## Homo sapiens Sperm-associated antigen 17 (SPAG17)

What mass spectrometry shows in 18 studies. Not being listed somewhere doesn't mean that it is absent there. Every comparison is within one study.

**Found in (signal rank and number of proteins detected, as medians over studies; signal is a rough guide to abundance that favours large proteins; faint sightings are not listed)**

- dermal interstitial fluid | #320 of 480 (1 study)
- bronchoalveolar lavage fluid | #1600 of 4600 (1 study)
- sperm | #1700 of 4000 (7 studies, 61 to 2400)
- nasal epithelium ALI culture | #2200 of 4300 (1 study)
- nasal epithelium ALI culture (Homo sapiens with Severe acute respiratory syndrome coronavirus 2) | #2300 of 4300 (1 study)
- heart left ventricle | #2300 of 4000 (2 studies, 1500 to 3100)
- AsPC-1 cells | #4600 of 6700 (1 study)

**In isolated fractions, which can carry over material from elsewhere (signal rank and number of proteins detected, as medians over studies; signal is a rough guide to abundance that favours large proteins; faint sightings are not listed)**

- brain, total lysate | #140 of 1100 (1 study)
- MCF-12F cells, mitochondria | #520 of 2100 (1 study)
- T47D cells, mitochondria | #590 of 2100 (1 study)

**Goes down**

- 10 µM DUBTAC A1 (48 h) vs DMSO, in human Huh7 cells: 1.7-fold (n=3)
- iPSC 201B7 vs parental dermal fibroblasts, in human induced pluripotent stem cells 201B7 vs human dermal fibroblasts HDF1388 in culture: 3-fold (n=3)

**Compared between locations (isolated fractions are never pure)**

- neurites vs somata, wild-type ZNF804A, in Homo sapiens iPSC-derived cortical neurons: 3.2-fold higher (n=5)